## Ifitm3 (Interferon-induced transmembrane protein 3) in Mus musculus (entries 1 to 193 of 387)

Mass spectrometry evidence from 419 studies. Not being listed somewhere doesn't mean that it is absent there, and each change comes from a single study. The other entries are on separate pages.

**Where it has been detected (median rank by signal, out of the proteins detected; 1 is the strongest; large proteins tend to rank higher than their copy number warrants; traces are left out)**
• peritoneal macrophages: rank 77 of 6800 (1 study)
• J774A.1 cells: rank 180 of 3200 (2 studies, 77 to 290)
• hematopoietic progenitor cells: rank 330 of 6600 (1 study)
• Hepa 1-6 cells: rank 320 of 6100 (2 studies, 130 to 520)
• BMA3.1A7 cells: rank 320 of 5500 (1 study)
• spinal cord stem cell cultures: rank 450 of 7700 (1 study)
• J774A.1 cells (Mus musculus with Mycobacterium smegmatis): rank 110 of 430 (1 study)
• spinal cord macrophages: rank 480 of 8400 (1 study)
• lung neutrophils: rank 350 of 4200 (1 study)
• blood myeloid cells: rank 430 of 6000 (1 study)
• liver-recruited macrophages: rank 400 of 4600 (1 study)
• bone marrow neutrophils: rank 380 of 4100 (2 studies, 310 to 460)
• pulmonary artery smooth muscle cells: rank 280 of 2200 (1 study)
• kidney glomerulus: rank 580 of 8800 (1 study)
• 3T3-L1 adipocytes: rank 360 of 3000 (1 study)
• Hoxb8-derived neutrophils: rank 430 of 3900 (1 study)
• splenic red pulp macrophages: rank 600 of 6400 (1 study)
• liver sinusoidal endothelial cells: rank 620 of 6500 (1 study)
• pericytes: rank 560 of 5000 (1 study)
• ovary: rank 670 of 6900 (2 studies, 590 to 750)
• cultured microglia: rank 700 of 7000 (1 study)
• bone marrow-derived macrophages: rank 530 of 3500 (12 studies, middle half 430 to 960)
• cecal submucosal edema: rank 410 of 2100 (1 study)
• intestine: rank 840 of 7800 (2 studies, 630 to 1000)
• bone marrow monocytes: rank 620 of 4100 (1 study)
• tenocytes: rank 770 of 6200 (1 study)
• superior mesenteric artery: rank 490 of 2400 (1 study)
• hematopoietic stem cells: rank 720 of 4900 (2 studies, 690 to 740)
• Ba/F3 cells: rank 720 of 4900 (3 studies, 690 to 1200)
• Hoxb8 progenitor cells: rank 740 of 4800 (1 study)
• lung: rank 820 of 5800 (15 studies, middle half 640 to 1300)
• monocytic MDSCs: rank 470 of 1900 (1 study)
• thoracic aorta: rank 970 of 7900 (1 study)
• stomach: rank 1000 of 7700 (3 studies, 840 to 2800)
• hepatocytes: rank 720 of 3900 (3 studies, 660 to 1500)
• C2C12 cells: rank 900 of 6100 (2 studies, 710 to 1100)
• RAW264.7 cells (Mus musculus with Streptococcus suis): rank 610 of 2800 (1 study)
• cortical thymic epithelial cells: rank 630 of 2900 (1 study)
• MPC3 cells: rank 600 of 2500 (1 study)
• cytotoxic T cells: rank 1000 of 6600 (5 studies, 670 to 2200)
• calvarial osteoblasts: rank 890 of 4800 (1 study)
• mesangial cells: rank 750 of 3500 (1 study)
• IMG microglial cells: rank 1100 of 7700 (2 studies, 960 to 1300)
• gonadal white adipocytes: rank 1100 of 7600 (1 study)
• bone marrow-derived macrophages (Mus musculus with Mycobacterium avium): rank 610 of 2100 (1 study)
• late 1-cell embryo: rank 970 of 5200 (2 studies, 770 to 1200)
• peritoneal exudate cells: rank 930 of 4700 (1 study)
• oocytes and preimplantation embryos: rank 700 of 2600 (1 study)
• glomerulus: rank 980 of 5100 (4 studies, 790 to 2000)
• late 2-cell embryo: rank 1000 of 5200 (2 studies, 880 to 1100)
• glomerular endothelial cells: rank 890 of 4000 (1 study)
• bone marrow inflammatory monocytes: rank 1200 of 6700 (1 study)
• bone marrow-derived dendritic cells: rank 770 of 2900 (2 studies, 480 to 1100)
• embryonic fibroblasts: rank 1000 of 4800 (22 studies, middle half 610 to 2000)
• visceral adipose tissue: rank 1400 of 8700 (1 study)
• MC3T3 cells: rank 320 of 480 (1 study)
• subcutaneous adipose tissue: rank 1400 of 8700 (1 study)
• Pfa1 cells: rank 950 of 4100 (1 study)
• TtT/GF cells: rank 700 of 2000 (1 study)
• T cells: rank 1400 of 7400 (1 study)
• oocytes: rank 960 of 3600 (3 studies, 380 to 2000)
• NIH-3T3 cells: rank 1100 of 4600 (6 studies, 410 to 1700)
• CD8+ T cells: rank 1400 of 6700 (9 studies, middle half 1200 to 3000)
• embryonic stem cells: rank 1200 of 5000 (19 studies, middle half 810 to 1900)
• bone marrow: rank 1300 of 6200 (3 studies, 680 to 2200)
• CGR8 cells: rank 1300 of 6000 (1 study)
• immortalized bone marrow-derived macrophages: rank 1200 of 4400 (5 studies, 860 to 2600)
• BV-2 cells: rank 1400 of 6200 (3 studies, 1100 to 4300)
• jejunum: rank 1600 of 7600 (2 studies, 1000 to 2100)
• RAW264.7 cells: rank 1300 of 5300 (3 studies, 400 to 1400)
• lymph node fibroblastic reticular cells: rank 950 of 2800 (1 study)
• MII oocytes: rank 1400 of 5200 (3 studies, 1000 to 1500)
• bEnd.3 cells: rank 1400 of 5300 (2 studies)
• cardiomyocytes: rank 1400 of 5500 (1 study)
• hepatoma cells: rank 1800 of 8600 (1 study)
• tibialis anterior muscle: rank 1100 of 3000 (1 study)
• small intestine epithelium: rank 1400 of 4900 (1 study)
• cardiac endothelial cells: rank 930 of 2100 (1 study)
• bone marrow-derived dendritic cells (Mus musculus with Murine coronavirus): rank 1000 of 2600 (1 study)
• immortalized macrophages: rank 1200 of 3400 (2 studies, 290 to 2200)
• primary hepatocytes: rank 1500 of 4900 (2 studies, 1200 to 1800)
• aortic arch: rank 890 of 1700 (1 study)
• adipose tissue: rank 1800 of 6500 (1 study)
• thymus: rank 2000 of 7900 (2 studies, 1700 to 2200)
• intestinal epithelial cells: rank 1900 of 7300 (1 study)
• gonadal white adipose tissue: rank 720 of 1000 (1 study)
• Y1 cells: rank 1300 of 3400 (1 study)
• prostate: rank 1200 of 3100 (2 studies, 1200 to 1300)
• osteoclasts: rank 1300 of 3400 (1 study)
• ileum: rank 1400 of 3800 (2 studies, 1100 to 1700)
• small intestine: rank 1900 of 6900 (1 study)
• kidney abscess (Mus musculus with Staphylococcus aureus): rank 1000 of 2100 (1 study)
• C2C12 myotubes: rank 1400 of 3800 (3 studies, 530 to 2600)
• pancreas: rank 2000 of 7400 (2 studies, 1700 to 2400)
• subcutaneous white adipose tissue: rank 1800 of 6100 (3 studies, 680 to 3400)
• skeletal muscle: rank 1800 of 5600 (4 studies, 940 to 4000)
• MutuDC cells: rank 1900 of 6400 (1 study)
• kidney: rank 2000 of 6800 (9 studies, middle half 1400 to 4800)
• spleen: rank 2100 of 7500 (9 studies, middle half 1300 to 3100)
• colon: rank 1600 of 4400 (8 studies, middle half 1300 to 2200)
• dorsal root ganglion macrophages: rank 1100 of 1900 (1 study)
• GT1-7 cells: rank 1600 of 3700 (1 study)
• primary myoblasts: rank 1800 of 5000 (2 studies, 890 to 2700)
• pluripotent stem cells: rank 2100 of 7000 (1 study)
• skin fibroblasts: rank 1900 of 5400 (1 study)
• colon (Mus musculus with Citrobacter rodentium): rank 1800 of 4700 (1 study)
• fibroblasts: rank 2100 of 6400 (2 studies, 1200 to 2900)
• sciatic nerve: rank 2100 of 6700 (4 studies, 1500 to 2700)
• full-grown oocytes: rank 1500 of 3200 (2 studies, 1200 to 1800)
• circle of Willis: rank 1700 of 4000 (1 study)
• aorta: rank 1800 of 4600 (2 studies, 630 to 3000)
• brown adipose tissue: rank 2100 of 6000 (5 studies, 1600 to 3900)
• Pfa1 embryonic fibroblasts: rank 1400 of 2800 (1 study)
• peritoneal mast cells: rank 1900 of 4700 (1 study)
• right atrium: rank 2000 of 5500 (2 studies, 1200 to 2900)
• T-cell blasts: rank 1800 of 4100 (1 study)
• brain endothelial cells: rank 1800 of 4300 (5 studies, 480 to 2200)
• 2-cell embryo: rank 1300 of 2200 (1 study)
• cancer-associated fibroblasts: rank 2100 of 5500 (1 study)
• preosteoclasts: rank 2100 of 5600 (1 study)
• liver: rank 2100 of 5300 (57 studies, middle half 1600 to 3000)
• left atrium: rank 2100 of 5300 (2 studies, 1100 to 3100)
• proximal colon: rank 2300 of 5900 (1 study)
• synovial fluid cells: rank 1700 of 3100 (1 study)
• microglia: rank 2300 of 6000 (5 studies, 1200 to 4200)
• lineage-negative bone marrow cells: rank 1900 of 4000 (1 study)
• 1-cell embryo: rank 1600 of 2500 (1 study)
• MEF cells: rank 2200 of 5100 (1 study)
• lung tumor: rank 2200 of 5000 (2 studies, 1800 to 2600)
• heart: rank 2200 of 4900 (12 studies, middle half 1600 to 2800)
• mammary tumor cells: rank 1700 of 2800 (2 studies)
• distal colon: rank 2500 of 6000 (1 study)
• liver endothelial cells: rank 2000 of 4100 (1 study)
• paw skin: rank 2700 of 6900 (2 studies, 2400 to 3000)
• mini-oocytes: rank 2500 of 6000 (1 study)
• gonadal adipose tissue: rank 2600 of 6400 (1 study)
• forepaw: rank 1900 of 3500 (1 study)
• left ventricle: rank 2400 of 4900 (3 studies, 1900 to 2700)
• reprogrammed hepatocytes: rank 2100 of 3800 (1 study)
• cortical cultures: rank 2200 of 4200 (1 study)
• large intestine: rank 3000 of 7300 (1 study)
• right ventricle: rank 2400 of 4900 (2 studies, 1700 to 3100)
• LM3 cells: rank 2600 of 5800 (1 study)
• Paneth cells (Mus musculus with Salmonella enterica): rank 2400 of 4600 (1 study)
• back skin: rank 2100 of 3600 (1 study)
• cerebrospinal fluid: rank 1900 of 2800 (1 study)
• podocytes: rank 2100 of 3500 (1 study)
• intestinal organoids: rank 2600 of 5300 (2 studies, 1900 to 3400)
• gastruloids: rank 2600 of 5000 (1 study)
• gastrocnemius muscle: rank 2500 of 4700 (2 studies, 2400 to 2700)
• pancreatic epithelial cells: rank 2700 of 5400 (1 study)
• heart infarct border zone: rank 2000 of 2900 (1 study)
• CLU177 cells: rank 2400 of 4100 (1 study)
• quadriceps muscle: rank 2600 of 4700 (2 studies, 2400 to 2800)
• cortex: rank 3100 of 6700 (1 study)
• cecum: rank 2500 of 4200 (1 study)
• mIMCD3 cells: rank 2800 of 5400 (1 study)
• Paneth cells: rank 2600 of 4600 (1 study)
• femur: rank 3100 of 6200 (1 study)
• dorsal root ganglion: rank 3600 of 8800 (2 studies, 3300 to 4000)
• cortico-hippocampal neurons: rank 2400 of 3800 (1 study)
• heart left ventricle: rank 2500 of 4200 (1 study)
• LLC cells: rank 3000 of 5500 (1 study)
• epididymal white adipose tissue: rank 3400 of 6700 (2 studies, 3100 to 3600)
• AML cells: rank 3100 of 5600 (1 study)
• glomeruli: rank 4100 of 9700 (1 study)
• Th2 cells: rank 3600 of 7100 (1 study)
• pelvis: rank 3400 of 6100 (1 study)
• forearm bone: rank 3500 of 6400 (1 study)
• brain: rank 3800 of 7400 (4 studies, 2900 to 6700)
• testis: rank 3800 of 7200 (3 studies, 970 to 4400)
• muscle stem cells: rank 3500 of 5900 (2 studies, 2700 to 4300)
• mammary xenograft tumor (Homo sapiens with Mus musculus): rank 4300 of 8300 (1 study)
• spinal cord neural stem cells: rank 3400 of 5400 (1 study)
• pancreatic islets: rank 4200 of 7000 (2 studies, 3400 to 4900)
• CD4+ T cells: rank 4300 of 7200 (4 studies, 2200 to 4900)
• small cell lung cancer cells: rank 3900 of 5700 (1 study)
• ML-1 cells: rank 4500 of 7000 (1 study)
• cerebellum: rank 4200 of 6300 (2 studies, 3700 to 4700)
• blood progenitor cells: rank 5400 of 8300 (1 study)
• hippocampal neurons: rank 5300 of 8000 (1 study)

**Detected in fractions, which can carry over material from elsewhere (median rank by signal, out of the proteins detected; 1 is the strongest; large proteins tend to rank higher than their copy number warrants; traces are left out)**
• brain endothelial cells, extracellular vesicles: rank 14 of 4900 (1 study)
• RAW264.7 cells, phagosomes: rank 28 of 2800 (1 study)
• B16-F1 cells, extracellular vesicles: rank 47 of 1500 (1 study)
• bone marrow-derived dendritic cells, phagosomes: rank 59 of 2300 (1 study)
• E0771 LM2 cells, plasma membrane: rank 83 of 3300 (1 study)
• B16-F1R2 cells, extracellular vesicles: rank 59 of 1500 (1 study)
• 4T1 cells, small extracellular vesicles: rank 120 of 3300 (2 studies)
• K7M2 cells, extracellular vesicles: rank 57 of 700 (1 study)
• RAW264.7 cells, culture medium: rank 61 of 680 (1 study)
• dental epithelium, nucleus: rank 100 of 2000 (1 study)
• dental epithelium, cytoplasm: rank 68 of 790 (1 study)
• Melan-A cells, extracellular vesicles: rank 73 of 830 (1 study)